Stfa3 – Stefin-3, Mus musculus

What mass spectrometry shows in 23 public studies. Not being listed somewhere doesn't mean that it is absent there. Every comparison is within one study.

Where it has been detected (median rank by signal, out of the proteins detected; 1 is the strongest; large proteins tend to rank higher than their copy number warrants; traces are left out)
back skin — no. 68 of 3600 (1 study)
Hoxb8-derived neutrophils — no. 100 of 3900 (1 study)
forepaw — no. 240 of 3500 (1 study)
skin — no. 340 of 2700 (3 studies, 72 to 690)
paw skin — no. 740 of 6900 (2 studies, 630 to 840)
myeloid-derived suppressor cells — no. 180 of 340 (1 study)
blood progenitor cells — no. 1400 of 8300 (1 study)
Ba/F3 cells — no. 2200 of 4900 (1 study)
synovial fluid cells — no. 1800 of 3100 (1 study)
lung neutrophils — no. 2300 of 4000 (2 studies, 2200 to 2400)
immortalized bone marrow-derived macrophages — no. 2100 of 3000 (1 study)
bone marrow neutrophils — no. 2400 of 4100 (2 studies, 1900 to 3000)
bone marrow — no. 3500 of 7600 (2 studies, 2700 to 4300)
colon (Mus musculus with Citrobacter rodentium) — no. 3200 of 4700 (1 study)
CD4+ T cells — no. 4600 of 7100 (1 study)

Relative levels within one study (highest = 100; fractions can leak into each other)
paw skin 100

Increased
adenine-induced chronic kidney disease vs control diet, both vehicle-treated — tibial bone marrow of adult male C57BL/6JCrl mice — 1.8-fold (n=5)
Compound 27 Elovl1 inhibitor (5 days) vs vehicle — cytoplasmic fraction of bone marrow cells from INR leukemic mice co-cultured with bone marrow endothelial cells — 2.6-fold (n=3)
Compound 27 Elovl1 inhibitor (7 days) vs vehicle — membrane fraction of bone marrow cells from INR leukemic mice co-cultured with bone marrow endothelial cells — 2.8-fold (n=3)
RDEB vs wild type, 3-4 weeks old — forepaws of mice — 12-fold (n=3)
RDEB vs wild type, 10 weeks old — forepaws of mice — 11-fold (n=3)
day 4 neutrophils vs day 0 progenitors, control cells — neutrophils differentiated from mouse Hoxb8 cells for 4 days vs mouse Hoxb8 cell-derived progenitors, before differentiation — 3300-fold (n=3)
AML1-ETO-driven vs MLL-AF9-driven leukemia — leukemia stem cell-enriched GFP+Kit+ bone marrow cells from mice transplanted with LSK cells transduced with an oncogene — 38-fold (n=4)
imiquimod with vehicle gel vs vehicle gel only — back skin of adult mice — 17-fold (n=6)

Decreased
GATA-2 -77 enhancer mutant vs wild type — FACS-sorted blood progenitor cells from mice — 31-fold (n=3)
4 weeks vs 1 week of age — liver of C57BL/6J mice — quantified only in 1 week (n=10)
4 weeks vs 1 week of age — spleen of C57BL/6J mice — quantified only in 1 week (n=10)